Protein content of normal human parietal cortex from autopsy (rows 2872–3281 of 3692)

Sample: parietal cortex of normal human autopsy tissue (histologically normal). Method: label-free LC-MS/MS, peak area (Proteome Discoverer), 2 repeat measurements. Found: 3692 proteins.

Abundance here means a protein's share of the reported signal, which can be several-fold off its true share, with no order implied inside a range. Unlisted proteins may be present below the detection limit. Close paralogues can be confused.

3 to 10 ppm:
* ABCA13, ATP-binding cassette sub-family A member 13
* ABCA2, ATP-binding cassette sub-family A member 2
* ABCE1, ATP-binding cassette sub-family E member 1
* ABHD14B, Putative protein-lysine deacylase ABHD14B
* ACAD9, Complex I assembly factor ACAD9, mitochondrial
* ACBD5, Acyl-CoA-binding domain-containing protein 5
* ACSM5, Acyl-coenzyme A synthetase ACSM5, mitochondrial
* ACSS3, Acyl-CoA synthetase short-chain family member 3, mitochondrial
* ADAR, Double-stranded RNA-specific adenosine deaminase
* ADCY1, Adenylate cyclase type 1
* ADCY9, Adenylate cyclase type 9
* ADGRL1, Adhesion G protein-coupled receptor L1
* ADK, Adenosine kinase
* AFDN, Afadin
* AGFG2, Arf-GAP domain and FG repeat-containing protein 2
* AGRN, Agrin
* AIDA, Axin interactor, dorsalization-associated protein
* AJM1, Apical junction component 1 homolog
* AKAP5, A-kinase anchor protein 5
* ALS2, Alsin
* ANKRD44, Serine/threonine-protein phosphatase 6 regulatory ankyrin repeat subunit B
* APBA1, Amyloid-beta A4 precursor protein-binding family A member 1
* APBB2, Amyloid beta precursor protein binding family B member 2
* API5, Apoptosis inhibitor 5
* APIP, Methylthioribulose-1-phosphate dehydratase
* APLP2, Amyloid beta precursor like protein 2
* ARF6, ADP-ribosylation factor 6
* ARHGAP32, Rho GTPase-activating protein 32
* ARHGAP35, Rho GTPase-activating protein 35
* ARHGAP39, Rho GTPase-activating protein 39
* ARHGEF12, Rho guanine nucleotide exchange factor 12
* ARMC8, Armadillo repeat-containing protein 8
* ARMH3, Armadillo-like helical domain-containing protein 3
* ARPC1B, Actin-related protein 2/3 complex subunit 1B
* ARSB, Arylsulfatase B
* ATE1, Arginyl-tRNA--protein transferase 1
* ATG9A, Autophagy-related protein 9A
* ATL3, Atlastin-3
* ATP6V1G1, V-type proton ATPase subunit G 1
* ATP9A, Probable phospholipid-transporting ATPase IIA
* B4GAT1, Beta-1,4-glucuronyltransferase 1
* BAG3, BAG family molecular chaperone regulator 3
* BAG4, BAG family molecular chaperone regulator 4
* BBOX1, Gamma-butyrobetaine dioxygenase
* BCKDK, Branched-chain alpha-ketoacid dehydrogenase kinase
* BCS1L, Mitochondrial chaperone BCS1
* BECN1, Beclin-1
* BORCS5, BLOC-1-related complex subunit 5
* BPHL, Serine hydrolase BPHL
* BPNT1, 3'(2'),5'-bisphosphate nucleotidase 1
* BRCC3, Lys-63-specific deubiquitinase BRCC36
* BRINP2, BMP/retinoic acid-inducible neural-specific protein 2
* BTF3, Transcription factor BTF3
* C19orf12, Protein C19orf12
* C1orf198, Uncharacterized protein C1orf198
* C1QL3, Complement C1q-like protein 3
* C2CD5, C2 domain-containing protein 5
* C2orf88, Small membrane A-kinase anchor protein
* CABLES1, CDK5 and ABL1 enzyme substrate 1
* CACNA1E, Voltage-dependent R-type calcium channel subunit alpha-1E
* CAMSAP2, Calmodulin-regulated spectrin-associated protein 2
* CAMSAP3, Calmodulin-regulated spectrin-associated protein 3
* CAPS, Calcyphosin
* CARMIL1, F-actin-uncapping protein LRRC16A
* CAVIN2, Caveolae-associated protein 2
* CCDC127, Coiled-coil domain-containing protein 127
* CCNYL1, Cyclin-Y-like protein 1
* CD55, Complement decay-accelerating factor
* CDC42BPA, Serine/threonine-protein kinase MRCK alpha
* CDH20, Cadherin-20
* CELF4, CUGBP Elav-like family member 4
* CEP170, Centrosomal protein of 170 kDa
* CEP41, Centrosomal protein of 41 kDa
* CERS1, Ceramide synthase 1
* CHCHD4, Mitochondrial intermembrane space import and assembly protein 40
* CHDH, Choline dehydrogenase, mitochondrial
* CHMP7, Charged multivesicular body protein 7
* CIAPIN1, Anamorsin
* CLCN6, H(+)/Cl(-) exchange transporter 6
* CLEC16A, Protein CLEC16A
* CNBP, CCHC-type zinc finger nucleic acid binding protein
* COL1A1, Collagen alpha-1(I) chain
* COMMD9, COMM domain-containing protein 9
* COQ10A, Coenzyme Q-binding protein COQ10 homolog A, mitochondrial
* COQ10B, Coenzyme Q-binding protein COQ10 homolog B, mitochondrial
* COQ6, Ubiquinone biosynthesis monooxygenase COQ6, mitochondrial
* CROCC, Rootletin
* CRTC1, CREB-regulated transcription coactivator 1
* CSNK1A1, Casein kinase I isoform alpha
* CYLD, Ubiquitin carboxyl-terminal hydrolase CYLD
* DARS2, Aspartate--tRNA ligase, mitochondrial
* DCAF7, DDB1- and CUL4-associated factor 7
* DCAKD, Dephospho-CoA kinase domain-containing protein
* DCUN1D1, DCN1-like protein 1
* DDX19A, ATP-dependent RNA helicase DDX19A
* DDX19B, ATP-dependent RNA helicase DDX19B
* DHX30, ATP-dependent RNA helicase DHX30
* DHX36, ATP-dependent DNA/RNA helicase DHX36
* DNAJA4, DnaJ homolog subfamily A member 4
* DNAJB6, DnaJ homolog subfamily B member 6
* DNAJB8, DnaJ homolog subfamily B member 8
* DOCK3, Dedicator of cytokinesis protein 3
* DOCK4, Dedicator of cytokinesis protein 4
* DOHH, Deoxyhypusine hydroxylase
* DPP8, Dipeptidyl peptidase 8
* DPP9, Dipeptidyl peptidase 9
* DR1, Protein Dr1
* DRG2, Developmentally-regulated GTP-binding protein 2
* DSP, Desmoplakin
* DYRK1A, Dual specificity tyrosine-phosphorylation-regulated kinase 1A
* ECPAS, Proteasome adapter and scaffold protein ECM29
* EIF2AK2, Interferon-induced, double-stranded RNA-activated protein kinase
* EIF2B1, Translation initiation factor eIF2B subunit alpha
* EIF2B2, Translation initiation factor eIF2B subunit beta
* EIF2S1, Eukaryotic translation initiation factor 2 subunit 1
* EIF3I, Eukaryotic translation initiation factor 3 subunit I
* EIF3M, Eukaryotic translation initiation factor 3 subunit M
* EMC1, ER membrane protein complex subunit 1
* ENTPD3, Ectonucleoside triphosphate diphosphohydrolase 3
* EPB41L4B, Band 4.1-like protein 4B
* EPB41L5, Band 4.1-like protein 5
* EPHB6, Ephrin type-B receptor 6
* EPM2AIP1, EPM2A-interacting protein 1
* ERBIN, Erbin
* EXD2, Exonuclease 3'-5' domain-containing protein 2
* EXOC2, Exocyst complex component 2
* EXOC6B, Exocyst complex component 6B
* EXOC7, Exocyst complex component 7
* F2, Prothrombin
* F8A1, 40-kDa huntingtin-associated protein
* FAF1, FAS-associated factor 1
* FAIM2, Protein lifeguard 2
* FAM107B, Protein FAM107B
* FAM169A, Soluble lamin-associated protein of 75 kDa
* FAM177A1, Protein FAM177A1
* FAM241B, Protein FAM241B
* FAM3C, Protein FAM3C
* FBXL18, F-box/LRR-repeat protein 18
* FBXL20, F-box/LRR-repeat protein 20
* FCGBP, IgGFc-binding protein
* FDX2, Ferredoxin-2, mitochondrial
* FERMT1, Fermitin family homolog 1
* FKBP15, FK506-binding protein 15
* FKBP5, Peptidyl-prolyl cis-trans isomerase FKBP5
* GABRA4, Gamma-aminobutyric acid receptor subunit alpha-4
* GBA1, Lysosomal acid glucosylceramidase
* GCHFR, GTP cyclohydrolase 1 feedback regulatory protein
* GDPGP1, GDP-D-glucose phosphorylase 1
* GFM1, Elongation factor G, mitochondrial
* GFOD1, Glucose-fructose oxidoreductase domain-containing protein 1
* GFUS, GDP-L-fucose synthase
* GIPC1, PDZ domain-containing protein GIPC1
* GK3, Glycerol kinase 3
* GLG1, Golgi apparatus protein 1
* GLIPR2, Golgi-associated plant pathogenesis-related protein 1
* GLMN, Glomulin
* GLYR1, Cytokine-like nuclear factor N-PAC
* GNS, N-acetylglucosamine-6-sulfatase
* GRIN1, Glutamate receptor ionotropic, NMDA 1
* GRM5, Metabotropic glutamate receptor 5
* HBS1L, HBS1-like protein
* HCFC1, Host cell factor 1
* HCN1, Potassium/sodium hyperpolarization-activated cyclic nucleotide-gated channel 1
* HCN2, Potassium/sodium hyperpolarization-activated cyclic nucleotide-gated channel 2
* HDAC11, Histone deacetylase 11
* HDDC3, Guanosine-3',5'-bis(diphosphate) 3'-pyrophosphohydrolase MESH1
* HDGFL2, Hepatoma-derived growth factor-related protein 2
* HECTD3, E3 ubiquitin-protein ligase HECTD3
* HECTD4, Probable E3 ubiquitin-protein ligase HECTD4
* HLA-B, HLA class I histocompatibility antigen, B alpha chain
* HOOK3, Protein Hook homolog 3
* HOPX, Homeodomain-only protein
* HS1BP3, HCLS1-binding protein 3
* IAH1, Isoamyl acetate-hydrolyzing esterase 1 homolog
* IFIT1, Antiviral innate immune response effector IFIT1
* INPPL1, Phosphatidylinositol 3,4,5-trisphosphate 5-phosphatase 2
* ISOC1, Isochorismatase domain-containing protein 1
* ITCH, E3 ubiquitin-protein ligase Itchy homolog
* ITGAM, Integrin alpha-M
* ITM2C, Integral membrane protein 2C
* JSRP1, Junctional sarcoplasmic reticulum protein 1
* KALRN, Kalirin
* KCNC1, Voltage-gated potassium channel KCNC1
* KCNIP4, Kv channel-interacting protein 4
* KIDINS220, Kinase D-interacting substrate of 220 kDa
* KIF21B, Kinesin-like protein KIF21B
* KIF27, Kinesin-like protein KIF27
* KIF3A, Kinesin-like protein KIF3A
* KIF7, Kinesin-like protein KIF7
* KLC3, Kinesin light chain 3
* KLC4, Kinesin light chain 4
* L2HGDH, L-2-hydroxyglutarate dehydrogenase, mitochondrial
* LMAN1, Protein ERGIC-53
* LMTK2, Serine/threonine-protein kinase LMTK2
* LNPK, Endoplasmic reticulum junction formation protein lunapark
* LRPAP1, Alpha-2-macroglobulin receptor-associated protein
* LRRC14, Leucine-rich repeat-containing protein 14
* LRRC20, Leucine-rich repeat-containing protein 20
* LRRTM2, Leucine-rich repeat transmembrane neuronal protein 2
* LRRTM4, Leucine-rich repeat transmembrane neuronal protein 4
* LSM1, U6 snRNA-associated Sm-like protein LSm1
* LUC7L, Putative RNA-binding protein Luc7-like 1
* LYRM7, Complex III assembly factor LYRM7
* LYSMD1, LysM and putative peptidoglycan-binding domain-containing protein 1
* LZTS2, Leucine zipper putative tumor suppressor 2
* MAN2C1, Alpha-mannosidase 2C1
* MAP7D1, MAP7 domain-containing protein 1
* MAP7D2, MAP7 domain-containing protein 2
* MDK, Midkine
* MDP1, Magnesium-dependent phosphatase 1
* MEGF8, Multiple epidermal growth factor-like domains protein 8
* METAP2, Methionine aminopeptidase 2
* MIOS, GATOR2 complex protein MIOS
* MOGS, Mannosyl-oligosaccharide glucosidase
* MRPL19, Large ribosomal subunit protein bL19m
* MRPL21, Large ribosomal subunit protein bL21m
* MRPL38, Large ribosomal subunit protein mL38
* MRTFB, Myocardin-related transcription factor B
* MSRB2, Methionine-R-sulfoxide reductase B2, mitochondrial
* MT-ND4, NADH-ubiquinone oxidoreductase chain 4
* MTDH, Protein LYRIC
* MVD, Diphosphomevalonate decarboxylase
* NAPRT, Nicotinate phosphoribosyltransferase
* NCLN, BOS complex subunit NCLN
* NDE1, Nuclear distribution protein nudE homolog 1
* NEDD4, E3 ubiquitin-protein ligase NEDD4
* NEDD4L, E3 ubiquitin-protein ligase NEDD4-like
* NES, Nestin
* NHERF2, Na(+)/H(+) exchange regulatory cofactor NHE-RF2
* NHLRC2, NHL repeat-containing protein 2
* NLRX1, NLR family member X1
* NOMO1, BOS complex subunit NOMO1
* NOMO2, BOS complex subunit NOMO2
* NPC2, NPC intracellular cholesterol transporter 2
* NSDHL, Sterol-4-alpha-carboxylate 3-dehydrogenase, decarboxylating
* NSUN2, RNA cytosine C(5)-methyltransferase NSUN2
* NT5E, 5'-nucleotidase
* NTMT1, N-terminal Xaa-Pro-Lys N-methyltransferase 1
* NUBP2, Cytosolic Fe-S cluster assembly factor NUBP2
* NUCKS1, Nuclear ubiquitous casein and cyclin-dependent kinase substrate 1
* NUDCD2, NudC domain-containing protein 2
* NUMBL, Numb-like protein
* NUP155, Nuclear pore complex protein Nup155
* NUP205, Nuclear pore complex protein Nup205
* OCRL, Inositol polyphosphate 5-phosphatase OCRL
* OGFR, Opioid growth factor receptor
* OSBPL11, Oxysterol-binding protein-related protein 11
* OXA1L, Mitochondrial inner membrane protein OXA1L
* PABPC4L, Polyadenylate-binding protein 4-like
* PACS2, Phosphofurin acidic cluster sorting protein 2
* PADI1, Protein-arginine deiminase type-1
* PADI4, Protein-arginine deiminase type-4
* PARVA, Alpha-parvin
* PARVB, Beta-parvin
* PCDH9, Protocadherin-9
* PCYT1A, Choline-phosphate cytidylyltransferase A
* PDCD10, Programmed cell death protein 10
* PDE4D, 3',5'-cyclic-AMP phosphodiesterase 4D
* PDILT, Protein disulfide-isomerase-like protein of the testis
* PDK1, [Pyruvate dehydrogenase (acetyl-transferring)] kinase isozyme 1, mitochondrial
* PDP1, [Pyruvate dehydrogenase [acetyl-transferring]]-phosphatase 1, mitochondrial
* PDPR, Pyruvate dehydrogenase phosphatase regulatory subunit, mitochondrial
* PDS5B, Sister chromatid cohesion protein PDS5 homolog B
* PELO, Protein pelota homolog
* PEX19, Peroxisomal biogenesis factor 19
* PFAS, Phosphoribosylformylglycinamidine synthase
* PGAM5, Serine/threonine-protein phosphatase PGAM5, mitochondrial
* PHF5A, PHD finger-like domain-containing protein 5A
* PHKB, Phosphorylase b kinase regulatory subunit beta
* PHLDB1, Pleckstrin homology-like domain family B member 1
* PI4K2A, Phosphatidylinositol 4-kinase type 2-alpha
* PIK3R4, Phosphoinositide 3-kinase regulatory subunit 4
* PIP4P1, Type 1 phosphatidylinositol 4,5-bisphosphate 4-phosphatase
* PLEKHA5, Pleckstrin homology domain-containing family A member 5
* PLEKHA6, Pleckstrin homology domain-containing family A member 6
* PPCS, Phosphopantothenate--cysteine ligase
* PPIF, Peptidyl-prolyl cis-trans isomerase F, mitochondrial
* PPP1R12A, Protein phosphatase 1 regulatory subunit 12A
* PPP1R1B, Protein phosphatase 1 regulatory subunit 1B
* PPP1R3F, Protein phosphatase 1 regulatory subunit 3F
* PREX1, Phosphatidylinositol 3,4,5-trisphosphate-dependent Rac exchanger 1 protein
* PRPF8, Pre-mRNA-processing-splicing factor 8
* PSMB8, Proteasome subunit beta type-8
* PSME2, Proteasome activator complex subunit 2
* PTPN9, Tyrosine-protein phosphatase non-receptor type 9
* QARS1, Glutamine--tRNA ligase
* RAB22A, Ras-related protein Rab-22A
* RABGEF1, Rab5 GDP/GTP exchange factor
* RAE1, mRNA export factor RAE1
* RALGAPA1, Ral GTPase-activating protein subunit alpha-1
* RALY, RNA-binding protein Raly
* RALYL, RNA-binding Raly-like protein
* RANBP2, E3 SUMO-protein ligase RanBP2
* RANBP9, Ran-binding protein 9
* RAP1GAP2, Rap1 GTPase-activating protein 2
* RASA2, Ras GTPase-activating protein 2
* RASGRF1, Ras-specific guanine nucleotide-releasing factor 1
* RBM4, RNA-binding protein 4
* RBSN, Rabenosyn-5
* RDH13, Retinol dehydrogenase 13
* REEP6, Receptor expression-enhancing protein 6
* RGN, Regucalcin
* RGS12, Regulator of G-protein signaling 12
* RIC8B, Chaperone Ric-8B
* RIMS1, Regulating synaptic membrane exocytosis protein 1
* RMC1, Regulator of MON1-CCZ1 complex
* RMDN2, Regulator of microtubule dynamics protein 2
* RNF141, RING finger protein 141
* RNPEP, Aminopeptidase B
* RPA1, Replication protein A 70 kDa DNA-binding subunit
* RPL18A, Large ribosomal subunit protein eL20
* RPS6KA4, Ribosomal protein S6 kinase alpha-4
* RPS6KA5, Ribosomal protein S6 kinase alpha-5
* RRBP1, Ribosome-binding protein 1
* RTN4RL2, Reticulon-4 receptor-like 2
* RUNDC3B, RUN domain-containing protein 3B
* SAA2, Serum amyloid A-2 protein
* SAMHD1, Deoxynucleoside triphosphate triphosphohydrolase SAMHD1
* SCAMP2, Secretory carrier-associated membrane protein 2
* SCN8A, Sodium channel protein type 8 subunit alpha
* SCOC, Short coiled-coil protein
* SCRIB, Protein scribble homolog
* SCYL1, N-terminal kinase-like protein
* SDSL, Serine dehydratase-like
* SEC23B, Protein transport protein Sec23B
* SEPHS1, Selenide, water dikinase 1
* SERPINB6, Serpin B6
* SIPA1, Signal-induced proliferation-associated protein 1
* SLC25A23, Mitochondrial adenyl nucleotide antiporter SLC25A23
* SLC27A4, Long-chain fatty acid transport protein 4
* SLC41A3, Solute carrier family 41 member 3
* SLC4A10, Sodium-driven chloride bicarbonate exchanger
* SLC4A8, Electroneutral sodium bicarbonate exchanger 1
* SLK, STE20-like serine/threonine-protein kinase
* SMCR8, Guanine nucleotide exchange protein SMCR8
* SMYD3, Histone-lysine N-methyltransferase SMYD3
* SMYD5, Protein-lysine N-trimethyltransferase SMYD5
* SNTB1, Beta-1-syntrophin
* SNX30, Sorting nexin-30
* SORL1, Sortilin-related receptor
* SPATA20, Spermatogenesis-associated protein 20
* SPHK2, Sphingosine kinase 2
* SPOCD1, SPOC domain-containing protein 1
* SPOCK1, Testican-1
* SRPK2, SRSF protein kinase 2
* SRRT, Serrate RNA effector molecule homolog
* ST3GAL4, CMP-N-acetylneuraminate-beta-galactosamide-alpha-2,3-sialyltransferase 4
* STAMBPL1, AMSH-like protease
* STAT6, Signal transducer and activator of transcription 6
* STEAP2, Metalloreductase STEAP2
* STON2, Stonin-2
* STRN4, Striatin-4
* SUPV3L1, ATP-dependent RNA helicase SUPV3L1, mitochondrial
* SYNJ2BP, Synaptojanin-2-binding protein
* SYT7, Synaptotagmin-7
* TAB1, TGF-beta-activated kinase 1 and MAP3K7-binding protein 1
* TANC2, Protein TANC2
* TBC1D15, TBC1 domain family member 15
* TBC1D7, TBC1 domain family member 7
* TBCE, Tubulin-specific chaperone E
* TBCEL, Tubulin-specific chaperone cofactor E-like protein
* TBCK, TBC domain-containing protein kinase-like protein
* TBRG4, FAST kinase domain-containing protein 4
* TERB1, Telomere repeats-binding bouquet formation protein 1
* TEX2, Testis-expressed protein 2
* TFRC, Transferrin receptor protein 1
* TK2, Thymidine kinase 2, mitochondrial
* TM9SF2, Transmembrane 9 superfamily member 2
* TMED10, Transmembrane emp24 domain-containing protein 10
* TMED8, Protein TMED8
* TMEM132A, Transmembrane protein 132A
* TOMM34, Mitochondrial import receptor subunit TOM34
* TOP1, DNA topoisomerase 1
* TPGS1, Tubulin polyglutamylase complex subunit 1
* TRA2A, Transformer-2 protein homolog alpha
* TRAPPC1, Trafficking protein particle complex subunit 1
* TRAPPC4, Trafficking protein particle complex subunit 4
* TRHDE, Thyrotropin-releasing hormone-degrading ectoenzyme
* TRIM36, E3 ubiquitin-protein ligase TRIM36
* TRIM9, E3 ubiquitin-protein ligase TRIM9
* TSC1, Hamartin
* TSC2, Tuberin
* TSC22D4, TSC22 domain family protein 4
* TSPAN15, Tetraspanin-15
* TUBG1, Tubulin gamma-1 chain
* TXN2, Thioredoxin, mitochondrial
* UBE2H, Ubiquitin-conjugating enzyme E2 H
* UBE2L6, Ubiquitin/ISG15-conjugating enzyme E2 L6
* UBE3B, Ubiquitin-protein ligase E3B
* UBE3C, Ubiquitin-protein ligase E3C
* UBXN4, UBX domain-containing protein 4
* UGT8, 2-hydroxyacylsphingosine 1-beta-galactosyltransferase
* ULK3, Serine/threonine-protein kinase ULK3
* VCPIP1, Deubiquitinating protein VCPIP1
* VIPAS39, Spermatogenesis-defective protein 39 homolog
* VKORC1L1, Vitamin K epoxide reductase complex subunit 1-like protein 1
* VPS18, Vacuolar protein sorting-associated protein 18 homolog
* VPS25, Vacuolar protein-sorting-associated protein 25
* VPS8, Vacuolar protein sorting-associated protein 8 homolog
* WDFY3, WD repeat and FYVE domain-containing protein 3
* WDR91, WD repeat-containing protein 91
* WIPF2, WAS/WASL-interacting protein family member 2
* WIPF3, WAS/WASL-interacting protein family member 3
* WRNIP1, ATPase WRNIP1
* YARS2, Tyrosine--tRNA ligase, mitochondrial
* ZER1, Protein zer-1 homolog
* ZFR, Zinc finger RNA-binding protein
* ZYX, Zyxin

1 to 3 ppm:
* FAM171B, Protein FAM171B
* SEC11A, Signal peptidase complex catalytic subunit SEC11A